# Ubiquitination sites in human HepG2 liver cancer cells stably overexpressing SERPINC1 versus control

SERPINC1 encodes antithrombin, a liver-made serine protease inhibitor best known for restraining coagulation factors. Here HepG2 hepatoma cells were transduced with a SERPINC1 overexpression lentivirus or a control lentivirus and selected with puromycin. Their tryptic digests were enriched with an antibody against the diglycine remnant that ubiquitin leaves on modified lysines, so that individual ubiquitination sites could be quantified.

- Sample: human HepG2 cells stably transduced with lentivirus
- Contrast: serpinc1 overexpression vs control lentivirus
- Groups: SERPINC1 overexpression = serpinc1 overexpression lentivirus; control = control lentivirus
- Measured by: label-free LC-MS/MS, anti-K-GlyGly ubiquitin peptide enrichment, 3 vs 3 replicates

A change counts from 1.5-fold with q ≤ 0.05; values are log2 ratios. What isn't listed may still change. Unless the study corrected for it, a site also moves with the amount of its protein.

Of 6824 ubiquitination (GlyGly on lysine) sites tested, 27 were higher and 33 lower in “SERPINC1 overexpression” than in “control”.

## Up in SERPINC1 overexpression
gene,site,accession,protein name,log2 fold change,consistent replicates,q
HNRNPH3,K76,P31942,Heterogeneous nuclear ribonucleoprotein H3,+4.0,2/2,0.008
SLC16A3,K428,O15427,Monocarboxylate transporter 4,+2.0,3/3,0.008
SLCO4A1,K56,Q96BD0,Solute carrier organic anion transporter family member 4A1,+1.9,3/3,0.01
ANXA1,K29,P04083,Annexin A1,+1.5,3/3,0.02
TANK,K195,Q92844,TRAF family member-associated NF-kappa-B activator,+1.5,3/3,0.008
STEAP4,K187,Q687X5,Metalloreductase STEAP4,+1.5,3/3,0.03
TANK,K199,Q92844,TRAF family member-associated NF-kappa-B activator,+1.4,3/3,0.01
RAB1A,K191,P62820,Ras-related protein Rab-1A,+1.4,3/3,0.04
HIF1A,K389,Q16665,Hypoxia-inducible factor 1-alpha,+1.3,3/3,0.04
DDIT4,K129,Q9NX09,DNA damage-inducible transcript 4 protein,+1.3,3/3,0.04
HIF1A,K538,Q16665,Hypoxia-inducible factor 1-alpha,+1.2,3/3,0.04
SLC7A1,K629,P30825,High affinity cationic amino acid transporter 1,+1.2,3/3,0.04
GSN,K360,P06396,Gelsolin,+1.2,3/3,0.04
TMEM45A,K263,Q9NWC5,Transmembrane protein 45A,+1.1,3/3,0.01
CD44,K739,P16070,CD44 antigen,+1.1,3/3,0.03
SHARPIN,K318,Q9H0F6,Sharpin,+1.1,3/3,0.04
SMAP,K91,O00193,Small acidic protein,+1.0,3/3,0.04
KRT7,K117,P08729,"Keratin, type II cytoskeletal 7",+1.0,2/2,0.04
ATP1A1,K468,P05023,Sodium/potassium-transporting ATPase subunit alpha-1,+1.0,3/3,0.04
SLC16A7,K463,O60669,Monocarboxylate transporter 2,+1.0,3/3,0.03
FUNDC2,K161,Q9BWH2,FUN14 domain-containing protein 2,+0.9,3/3,0.04
SLC1A4,K501,P43007,Neutral amino acid transporter A,+0.9,3/3,0.04
SLC27A2,K419,O14975,Long-chain fatty acid transport protein 2,+0.9,3/3,0.04
NCL,K398,P19338,Nucleolin,+0.9,3/3,0.04
HLA-E,K343,P13747,"HLA class I histocompatibility antigen, alpha chain E",+0.9,3/3,0.05
HSPA1B,K77,P0DMV9,Heat shock 70 kDa protein 1B,+0.8,3/3,0.04
KRT7,K348,P08729,"Keratin, type II cytoskeletal 7",+0.8,3/3,0.04

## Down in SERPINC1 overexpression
gene name,site,accession,description,log2 fold change,consistent replicates,q
CALU,K173,O43852,Calumenin,-2.6,2/2,0.03
SNRPA,K88,P09012,U1 small nuclear ribonucleoprotein A,-2.1,2/2,0.01
TUBA1B,K311,P68363,Tubulin alpha-1B chain,-1.9,3/3,0.008
NDUFA9,K373,Q16795,"NADH dehydrogenase [ubiquinone] 1 alpha subcomplex subunit 9, mitochondrial",-1.8,3/3,0.01
POLR2A,K1268,P24928,DNA-directed RNA polymerase II subunit RPB1,-1.7,3/3,0.02
PSMA7,K52,O14818,Proteasome subunit alpha type-7,-1.7,2/2,0.03
USP24,K648,Q9UPU5,Ubiquitin carboxyl-terminal hydrolase 24,-1.6,3/3,0.04
UBE2N,K94,P61088,Ubiquitin-conjugating enzyme E2 N,-1.5,3/3,0.008
CPS1,K1183,P31327,"Carbamoyl-phosphate synthase [ammonia], mitochondrial",-1.5,2/2,0.03
ZNF451,K106,Q9Y4E5,E3 SUMO-protein ligase ZNF451,-1.5,3/3,0.04
RAC1,K128,P63000,Ras-related C3 botulinum toxin substrate 1,-1.4,2/2,0.04
MIB1,K222,Q86YT6,E3 ubiquitin-protein ligase MIB1,-1.4,2/2,0.03
TUBA1B,K352,P68363,Tubulin alpha-1B chain,-1.4,3/3,0.04
SLC6A8,K19,P48029,Sodium- and chloride-dependent creatine transporter 1,-1.3,2/2,0.04
TUBB,K252,P07437,Tubulin beta chain,-1.3,3/3,0.01
RPS19,K111,P39019,Small ribosomal subunit protein eS19,-1.3,3/3,0.03
PCM1,K970,Q15154,Pericentriolar material 1 protein,-1.2,3/3,0.04
EDNRA,K109,P25101,Endothelin-1 receptor,-1.2,3/3,0.03
UBE2L3,K96,P68036,Ubiquitin-conjugating enzyme E2 L3,-1.2,3/3,0.03
RPL38,K9,P63173,Large ribosomal subunit protein eL38,-1.2,3/3,0.04
CALU,K161,O43852,Calumenin,-1.2,3/3,0.04
CDC20,K485,Q12834,Cell division cycle protein 20 homolog,-1.2,3/3,0.04
ITGB8,K758,P26012,Integrin beta-8,-1.2,3/3,0.03
GORASP2,K212,Q9H8Y8,Golgi reassembly-stacking protein 2,-1.2,3/3,0.04
UBE2O,K1292,Q9C0C9,(E3-independent) E2 ubiquitin-conjugating enzyme,-1.1,3/3,0.04
UBE2G1,K85,P62253,Ubiquitin-conjugating enzyme E2 G1,-1.1,3/3,0.04
UBE2L3,K73,P68036,Ubiquitin-conjugating enzyme E2 L3,-1.1,3/3,0.04
SNX4,K419,O95219,Sorting nexin-4,-1.1,2/2,0.04
TUBA4A,K326,P68366,Tubulin alpha-4A chain,-1.1,3/3,0.05
XPO1,K700,O14980,Exportin-1,-1.1,3/3,0.04
TUBA1B,K338,P68363,Tubulin alpha-1B chain,-1.0,3/3,0.04
PSMA7,K115,O14818,Proteasome subunit alpha type-7,-0.9,3/3,0.04
DLST,K353,P36957,"Dihydrolipoyllysine-residue succinyltransferase component of 2-oxoglutarate dehydrogenase complex, mitochondrial",-0.9,3/3,0.04

Sites on hypoxia-inducible factor 1-alpha (K389, K538) and on several proteins linked to hypoxia and lactate handling (DDIT4, TMEM45A, and the monocarboxylate transporters SLC16A3 and SLC16A7) rise with SERPINC1 overexpression. Lower sites include several ubiquitin-conjugating enzymes (UBE2N, UBE2L3, UBE2G1, UBE2O) and tubulins. These site intensities were not adjusted for the abundance of each protein, so part of a change may reflect how much of the protein is present rather than how heavily it is ubiquitinated.